## Ladinin 1 (Lad1) in Rattus norvegicus

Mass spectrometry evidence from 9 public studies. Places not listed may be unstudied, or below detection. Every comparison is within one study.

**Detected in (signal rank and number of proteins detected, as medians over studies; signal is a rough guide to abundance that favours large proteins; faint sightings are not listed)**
  kidney  #1500 of 6500 (2 studies, 1200 to 1800)
  INS-1 cells  #1400 of 5000 (1 study)
  kidney tubules  #1900 of 5900 (1 study)
  submandibular gland  #1800 of 4700 (1 study)
  INS-1E cells  #2100 of 6300 (2 studies, 1600 to 2600)
  heart primordium  #2700 of 7200 (1 study)
  primitive heart tube  #2800 of 7100 (1 study)
  glomerulus  #3200 of 6200 (1 study)

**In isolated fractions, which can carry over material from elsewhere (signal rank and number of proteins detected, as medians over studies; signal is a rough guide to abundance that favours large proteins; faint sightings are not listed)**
  INS-1E cells, membranes  #1200 of 9300 (1 study)
  INS-1E cells, nucleus  #1700 of 9300 (1 study)

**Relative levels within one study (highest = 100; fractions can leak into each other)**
  kidney 100, lung 13
  fractions of INS-1E cells: membranes 100, nucleus 85, whole 40, cytoplasm 10

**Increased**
  rat alveolar macrophage NR8383 cells | iE-DAP (24 h) vs untreated | quantified only in iE-DAP (n=4)

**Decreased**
  rat alveolar macrophage NR8383 cells | iE-DAP with CDX vs iE-DAP alone | 2.3-fold (n=4)

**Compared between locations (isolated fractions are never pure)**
  Rattus norvegicus INS-1E cells | cytoplasm vs total lysate | 4.8-fold lower (n=3)
  Rattus norvegicus INS-1E cells | membrane fraction vs total lysate | 2-fold higher (n=3)
  Rattus norvegicus INS-1E cells | nucleus vs total lysate | 1.9-fold higher (n=3)
  Rattus norvegicus | tubules vs glomeruli, after ex vivo perifusion | 2.4-fold higher (n=3)
  Rattus norvegicus | lung vs kidney | 8.3-fold lower (n=4)
  Rattus norvegicus | testis vs kidney | quantified only in kidney (n=4)